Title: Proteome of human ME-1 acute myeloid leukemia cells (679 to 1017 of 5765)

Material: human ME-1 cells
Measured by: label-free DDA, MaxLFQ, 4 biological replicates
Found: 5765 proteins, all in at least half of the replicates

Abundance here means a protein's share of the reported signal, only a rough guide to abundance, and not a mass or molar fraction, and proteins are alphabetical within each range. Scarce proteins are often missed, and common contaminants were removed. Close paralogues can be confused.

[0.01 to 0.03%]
gene name,protein
ABCF1,ATP-binding cassette sub-family F member 1
ABRACL,Costars family protein ABRACL
ACACA,Acetyl-CoA carboxylase 1
ACADM,"Medium-chain specific acyl-CoA dehydrogenase, mitochondrial"
ACAT2,"Acetyl-CoA acetyltransferase, cytosolic"
ACSS1,"Acetyl-coenzyme A synthetase 2-like, mitochondrial"
ACTR2,Actin-related protein 2
ADH5,Alcohol dehydrogenase class-3
ADSS2,Adenylosuccinate synthetase isozyme 2
AHNAK,Neuroblast differentiation-associated protein AHNAK
AIMP1,Aminoacyl tRNA synthase complex-interacting multifunctional protein 1
ALDH7A1,Alpha-aminoadipic semialdehyde dehydrogenase
ANP32B,Acidic leucine-rich nuclear phosphoprotein 32 family member B
AP2A1,AP-2 complex subunit alpha-1
AP2A2,AP-2 complex subunit alpha-2
APRT,Adenine phosphoribosyltransferase
ARCN1,Coatomer subunit delta
ARFGEF1,Brefeldin A-inhibited guanine nucleotide-exchange protein 1
ARHGAP45,Rho GTPase-activating protein 45
ARHGEF6,Rho guanine nucleotide exchange factor 6
ARL8B,ADP-ribosylation factor-like protein 8B
ARPC4,Actin-related protein 2/3 complex subunit 4
ARPC5,Actin-related protein 2/3 complex subunit 5
ARRB1,Beta-arrestin-1
ASAH1,Acid ceramidase
ATL3,Atlastin-3
ATP5MG,"ATP synthase F(0) complex subunit g, mitochondrial"
ATP6V1B2,"V-type proton ATPase subunit B, brain isoform"
ATXN10,Ataxin-10
ATXN2L,Ataxin-2-like protein
B4DLN1,Mitochondrial dicarboxylate carrier
BCAT1,"Branched-chain-amino-acid aminotransferase, cytosolic"
BCCIP,BRCA2 and CDKN1A-interacting protein
BUB3,Mitotic checkpoint protein BUB3
CAPG,Macrophage-capping protein
CAPNS1,Calpain small subunit 1
CAPRIN1,Caprin-1
CBX5,Chromobox protein homolog 5
CCAR1,Cell division cycle and apoptosis regulator protein 1
CD74,HLA class II histocompatibility antigen gamma chain
CDC37,Hsp90 co-chaperone Cdc37
CDC5L,Cell division cycle 5-like protein
CDK6,Cyclin-dependent kinase 6
CEBPZ,CCAAT/enhancer-binding protein zeta
CELF2,CUGBP Elav-like family member 2
CIRBP,Cold-inducible RNA-binding protein
CKAP5,Cytoskeleton-associated protein 5
CLINT1,Clathrin interactor 1
COMMD2,COMM domain-containing protein 2
CORO1C,Coronin-1C
CORO7,Coronin-7
COX5A,"Cytochrome c oxidase subunit 5A, mitochondrial"
COX5B,"Cytochrome c oxidase subunit 5B, mitochondrial"
CPSF6,Cleavage and polyadenylation specificity factor subunit 6
CSDE1,Cold shock domain-containing protein E1
CTBP1,C-terminal-binding protein 1
CTPS1,CTP synthase 1
CTSC,Dipeptidyl peptidase 1
CTSD,Cathepsin D
CUL4A,Cullin-4A
CYC1,"Cytochrome c1, heme protein, mitochondrial"
DBI,Acyl-CoA-binding protein
DCPS,m7GpppX diphosphatase
DCTN1,Dynactin subunit 1
DCTPP1,dCTP pyrophosphatase 1
DDX42,ATP-dependent RNA helicase DDX42
DEK,Protein DEK
DHX30,ATP-dependent RNA helicase DHX30
DNAJA1,DnaJ homolog subfamily A member 1
DNAJA2,DnaJ homolog subfamily A member 2
DNAJC8,DnaJ homolog subfamily C member 8
DNMT1,DNA (cytosine-5)-methyltransferase 1
DOCK8,Dedicator of cytokinesis protein 8
DPYSL2,Dihydropyrimidinase-related protein 2
DYNC1LI1,Cytoplasmic dynein 1 light intermediate chain 1
ECPAS,Proteasome adapter and scaffold protein ECM29
EEA1,Early endosome antigen 1
EIF1AY,"Eukaryotic translation initiation factor 1A, Y-chromosomal"
EIF3D,Eukaryotic translation initiation factor 3 subunit D
EIF3E,Eukaryotic translation initiation factor 3 subunit E
EIF3F,Eukaryotic translation initiation factor 3 subunit F
EIF3G,Eukaryotic translation initiation factor 3 subunit G
EIF3I,Eukaryotic translation initiation factor 3 subunit I
EIF3M,Eukaryotic translation initiation factor 3 subunit M
EIF4A2,Eukaryotic initiation factor 4A-II
EIF4G2,Eukaryotic translation initiation factor 4 gamma 2
EIF4H,Eukaryotic translation initiation factor 4H
EIF5,Eukaryotic translation initiation factor 5
ENSA,Alpha-endosulfine
EPS15,Epidermal growth factor receptor substrate 15
ERLIN2,Erlin-2
ERP44,Endoplasmic reticulum resident protein 44
ETV6,Transcription factor ETV6
EZR,Ezrin
FARSA,Phenylalanine--tRNA ligase alpha subunit
FAU,Ubiquitin-like FUBI-ribosomal protein eS30 fusion protein
FDFT1,Squalene synthase
FEN1,Flap endonuclease 1
FKBP1A,Peptidyl-prolyl cis-trans isomerase FKBP1A
FKBP3,Peptidyl-prolyl cis-trans isomerase FKBP3
G3BP2,Ras GTPase-activating protein-binding protein 2
G6PD,Glucose-6-phosphate 1-dehydrogenase
GAR1,H/ACA ribonucleoprotein complex subunit 1
GBE1,"1,4-alpha-glucan-branching enzyme"
GEMIN5,Gem-associated protein 5
GET3,ATPase GET3
GLO1,Lactoylglutathione lyase
GLOD4,Glyoxalase domain-containing protein 4
GMFG,Glia maturation factor gamma
GNG5,Guanine nucleotide-binding protein G(I)/G(S)/G(O) subunit gamma-5
GNL3,Guanine nucleotide-binding protein-like 3
GORASP2,Golgi reassembly-stacking protein 2
GPD1L,Glycerol-3-phosphate dehydrogenase 1-like protein
GRB2,Growth factor receptor-bound protein 2
GRN,Progranulin
GRPEL1,"GrpE protein homolog 1, mitochondrial"
GSN,Gelsolin
GTPBP4,GTP-binding protein 4
H1-4,Histone H1.4
HARS1,"Histidine--tRNA ligase, cytoplasmic"
HCFC1,Host cell factor 1
HDAC1,Histone deacetylase 1
HDLBP,Vigilin
HK1,Hexokinase-1
HK2,Hexokinase-2
HLA-DRB1,"HLA class II histocompatibility antigen, DRB1 beta chain"
HMGN1,Non-histone chromosomal protein HMG-14
HMGN3,High mobility group nucleosome-binding domain-containing protein 3
HMOX2,Heme oxygenase 2
HPCAL1,Hippocalcin-like protein 1
HSD17B11,Estradiol 17-beta-dehydrogenase 11
HSP90AB2P,Putative heat shock protein HSP 90-beta 2
HTATSF1,17S U2 SnRNP complex component HTATSF1
ICAM3,Intercellular adhesion molecule 3
IDH1,Isocitrate dehydrogenase [NADP] cytoplasmic
IDI1,Isopentenyl-diphosphate Delta-isomerase 1
IFI16,Gamma-interferon-inducible protein 16
ITGB1,Integrin beta-1
ITPR2,"Inositol 1,4,5-trisphosphate-gated calcium channel ITPR2"
LAMP1,Lysosome-associated membrane glycoprotein 1
LASP1,LIM and SH3 domain protein 1
LGALS9,Galectin-9
LRBA,Lipopolysaccharide-responsive and beige-like anchor protein
LRRC47,Leucine-rich repeat-containing protein 47
LRRFIP1,Leucine-rich repeat flightless-interacting protein 1
LYN,Tyrosine-protein kinase Lyn
M6PR,Cation-dependent mannose-6-phosphate receptor
MACROD1,ADP-ribose glycohydrolase MACROD1
MADD,MAP kinase-activating death domain protein
MAN2C1,Alpha-mannosidase 2C1
MAPRE1,Microtubule-associated protein RP/EB family member 1
MAT2B,Methionine adenosyltransferase 2 subunit beta
MCCC2,"Methylcrotonoyl-CoA carboxylase beta chain, mitochondrial"
METAP1,Methionine aminopeptidase 1
MOGS,Mannosyl-oligosaccharide glucosidase
MSH2,DNA mismatch repair protein Msh2
MSH6,DNA mismatch repair protein Msh6
MT-CO2,Cytochrome c oxidase subunit 2
MTAP,S-methyl-5'-thioadenosine phosphorylase
MTREX,Exosome RNA helicase MTR4
MYCBP2,E3 ubiquitin-protein ligase MYCBP2
NACA,"Nascent polypeptide-associated complex subunit alpha, muscle-specific form"
NAP1L4,Nucleosome assembly protein 1-like 4
NCKAP1L,Nck-associated protein 1-like
NDUFA4,Cytochrome c oxidase subunit NDUFA4
NDUFAF2,NADH dehydrogenase [ubiquinone] 1 alpha subcomplex assembly factor 2
NDUFS3,"NADH dehydrogenase [ubiquinone] iron-sulfur protein 3, mitochondrial"
NME1,Nucleoside diphosphate kinase A
NSFL1C,NSFL1 cofactor p47
NSUN2,RNA cytosine C(5)-methyltransferase NSUN2
NUCB1,Nucleobindin-1
NUCB2,Nucleobindin-2
NUDCD1,NudC domain-containing protein 1
NUP155,Nuclear pore complex protein Nup155
NUP205,Nuclear pore complex protein Nup205
NUP50,Nuclear pore complex protein Nup50
NUP98,Nuclear pore complex protein Nup98-Nup96
NUTF2,Nuclear transport factor 2
OGDH,2-oxoglutarate dehydrogenase complex component E1
OTUB1,Ubiquitin thioesterase OTUB1
OXSR1,Serine/threonine-protein kinase OSR1
PABPN1/BCL2L2,Polyadenylate-binding protein 2
PAFAH1B2,Platelet-activating factor acetylhydrolase IB subunit alpha2
PAFAH1B3,Platelet-activating factor acetylhydrolase IB subunit alpha1
PCK2,"Phosphoenolpyruvate carboxykinase [GTP], mitochondrial"
PCMT1,Protein-L-isoaspartate(D-aspartate) O-methyltransferase
PDCD4,Programmed cell death protein 4
PDIA5,Protein disulfide-isomerase A5
PDS5A,Sister chromatid cohesion protein PDS5 homolog A
PES1,Pescadillo homolog
PITRM1,"Presequence protease, mitochondrial"
PLEC,Plectin
PLEK,Pleckstrin
PLIN2,Perilipin-2
PM20D2,Xaa-Arg dipeptidase
PML,Protein PML
PMPCA,Mitochondrial-processing peptidase subunit alpha
PNN,Pinin
PPM1G,Protein phosphatase 1G
PPP2CA,Serine/threonine-protein phosphatase 2A catalytic subunit alpha isoform
PPP3CA,Protein phosphatase 3 catalytic subunit alpha
PPP5C,Serine/threonine-protein phosphatase 5
PRMT1,Protein arginine N-methyltransferase 1
PRPF40A,Pre-mRNA-processing factor 40 homolog A
PRRC2C,Protein PRRC2C
PSMA2,Proteasome subunit alpha type-2
PSMA3,Proteasome subunit alpha type-3
PSMA4,Proteasome subunit alpha type-4
PSMB2,Proteasome subunit beta type-2
PSMB8,Proteasome subunit beta type-8
PSMC2,26S proteasome regulatory subunit 7
PSMC3,26S proteasome regulatory subunit 6A
PSMC4,26S proteasome regulatory subunit 6B
PSMC6,26S proteasome regulatory subunit 10B
PSMD1,26S proteasome non-ATPase regulatory subunit 1
PSMD3,26S proteasome non-ATPase regulatory subunit 3
PSMD6,26S proteasome non-ATPase regulatory subunit 6
PSPC1,Paraspeckle component 1
PTPN11,Tyrosine-protein phosphatase non-receptor type 11
PTPRC,Receptor-type tyrosine-protein phosphatase C
PUF60,Poly(U)-binding-splicing factor PUF60
PYGB,"Glycogen phosphorylase, brain form"
RAB14,Ras-related protein Rab-14
RAB1B,Ras-related protein Rab-1B
RAB2A,Ras-related protein Rab-2A
RAD23B,UV excision repair protein RAD23 homolog B
RANGAP1,Ran GTPase-activating protein 1
RAP1GDS1,Rap1 GTPase-GDP dissociation stimulator 1
RAVER1,Ribonucleoprotein PTB-binding 1
RBM25,RNA-binding protein 25
RBM28,RNA-binding protein 28
RBM39,RNA-binding protein 39
RBM4,RNA-binding protein 4
RBM8A,RNA-binding protein 8A
RHOG,Rho-related GTP-binding protein RhoG
RO60,RNA-binding protein RO60
ROCK1,Rho-associated protein kinase 1
RPL21,Large ribosomal subunit protein eL21
RPL22,Large ribosomal subunit protein eL22
RPL29,Large ribosomal subunit protein eL29
RPL30,Large ribosomal subunit protein eL30
RPL32,Large ribosomal subunit protein eL32
RPL36AL,Ribosomal protein eL42-like
RPS15,Small ribosomal subunit protein uS19
RPS21,Small ribosomal subunit protein eS21
RPS24,Small ribosomal subunit protein eS24
RPS28,Small ribosomal subunit protein eS28
RRBP1,Ribosome-binding protein 1
RRP12,RRP12-like protein
RSU1,Ras suppressor protein 1
RTN4,Reticulon-4
RUFY1,RUN and FYVE domain-containing protein 1
SACM1L,Phosphatidylinositol-3-phosphatase SAC1
SAFB,Scaffold attachment factor B1
SAFB2,Scaffold attachment factor B2
SAP18,Histone deacetylase complex subunit SAP18
SAR1A,Small COPII coat GTPase SAR1A
SARS2,"Serine--tRNA ligase, mitochondrial"
SART1,U4/U6.U5 tri-snRNP-associated protein 1
SART3,"Spliceosome associated factor 3, U4/U6 recycling protein"
SCCPDH,Saccharopine dehydrogenase-like oxidoreductase
SDHA,"Succinate dehydrogenase [ubiquinone] flavoprotein subunit, mitochondrial"
SEC61A1,Protein transport protein Sec61 subunit alpha isoform 1
SEPTIN2,Septin-2
SEPTIN9,Septin-9
SH3GLB1,Endophilin-B1
SLC25A1,"Tricarboxylate transport protein, mitochondrial"
SLC25A24,Mitochondrial adenyl nucleotide antiporter SLC25A24
SLC25A5,ADP/ATP translocase 2
SLC27A2,Long-chain fatty acid transport protein 2
SMARCA4,SWI/SNF-related matrix-associated actin-dependent regulator of chromatin subfamily A member 4
SMARCC1,SWI/SNF complex subunit SMARCC1
SMCHD1,Structural maintenance of chromosomes flexible hinge domain-containing protein 1
SMS,Spermine synthase
SNRNP70,U1 small nuclear ribonucleoprotein 70 kDa
SNRPA,U1 small nuclear ribonucleoprotein A
SNRPD1,Small nuclear ribonucleoprotein Sm D1
SNX2,Sorting nexin-2
SORD,Sorbitol dehydrogenase
SP100,Nuclear autoantigen Sp-100
SRCAP,Helicase SRCAP
SRI,Sorcin
SRP72,Signal recognition particle subunit SRP72
SRPRA,Signal recognition particle receptor subunit alpha
SRPRB,Signal recognition particle receptor subunit beta
SRSF9,Serine/arginine-rich splicing factor 9
SSR1,Translocon-associated protein subunit alpha
STK26,Serine/threonine-protein kinase 26
SUCLG1,"Succinate--CoA ligase [ADP/GDP-forming] subunit alpha, mitochondrial"
SWAP70,Switch-associated protein 70
TAF15,TATA-binding protein-associated factor 2N
TAOK3,Serine/threonine-protein kinase TAO3
TARDBP,TAR DNA-binding protein 43
TBCA,Tubulin-specific chaperone A
TBCB,Tubulin-folding cofactor B
TBL1XR1,F-box-like/WD repeat-containing protein TBL1XR1
TCERG1,Transcription elongation regulator 1
TECR,Very-long-chain enoyl-CoA reductase
THOC2,THO complex subunit 2
THYN1,Thymocyte nuclear protein 1
TIMM44,Mitochondrial import inner membrane translocase subunit TIM44
TMED9,Transmembrane emp24 domain-containing protein 9
TMEM109,Voltage-gated monoatomic cation channel TMEM109
TMEM43,Transmembrane protein 43
TMX3,Protein disulfide-isomerase TMX3
TNPO1,Transportin-1
TOR1AIP1,Torsin-1A-interacting protein 1
TPD52L2,Tumor protein D54
TRIM25,E3 ubiquitin/ISG15 ligase TRIM25
TRMT10C,tRNA methyltransferase 10 homolog C
TSPO,Translocator protein
TXNRD1,"Thioredoxin reductase 1, cytoplasmic"
U2AF1,Splicing factor U2AF 35 kDa subunit
U2SURP,U2 snRNP-associated SURP motif-containing protein
UBA6,Ubiquitin-like modifier-activating enzyme 6
UBASH3B,Ubiquitin-associated and SH3 domain-containing protein B
UBE2D3/UBE2D2,Ubiquitin-conjugating enzyme E2 D3
UBE2M,NEDD8-conjugating enzyme Ubc12
UBTF,Nucleolar transcription factor 1
UBXN7,UBX domain-containing protein 7
UGP2,UTP--glucose-1-phosphate uridylyltransferase
UMPS,Uridine 5'-monophosphate synthase
UQCRFS1/UQCRFS1P1,"Cytochrome b-c1 complex subunit Rieske, mitochondrial"
UQCRH,"Cytochrome b-c1 complex subunit 6, mitochondrial"
VAMP8,Vesicle-associated membrane protein 8
VASP,Vasodilator-stimulated phosphoprotein
VAT1,Synaptic vesicle membrane protein VAT-1 homolog
VBP1,Prefoldin subunit 3
VPS29,Vacuolar protein sorting-associated protein 29
VPS4B,Vacuolar protein sorting-associated protein 4B
VRK1,Serine/threonine-protein kinase VRK1
WARS1,"Tryptophan--tRNA ligase, cytoplasmic"
XPNPEP1,Xaa-Pro aminopeptidase 1
XPO5,Exportin-5
XPO7,Exportin-7
XPOT,Exportin-T
XRN2,5'-3' exoribonuclease 2
YWHAH,14-3-3 protein eta
ZC3HAV1,Zinc finger CCCH-type antiviral protein 1